== Ig-like domain-containing protein (ENSRNOG00000066892) in Rattus norvegicus ==

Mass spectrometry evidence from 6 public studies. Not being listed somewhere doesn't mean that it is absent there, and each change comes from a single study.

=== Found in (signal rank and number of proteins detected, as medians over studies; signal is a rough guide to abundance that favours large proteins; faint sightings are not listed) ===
bronchoalveolar lavage fluid; #300 of 1100 (1 study)
cerebrospinal fluid; #350 of 990 (1 study)
submandibular gland; #2400 of 4700 (1 study)

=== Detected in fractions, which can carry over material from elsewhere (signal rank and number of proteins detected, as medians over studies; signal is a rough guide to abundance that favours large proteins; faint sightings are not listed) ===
blood plasma, depleted of abundant proteins; #110 of 2900 (2 studies, 57 to 170)

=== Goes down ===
doxorubicin vs saline — hearts of young Sprague-Dawley rats, males and females pooled — 2.2-fold (n=6)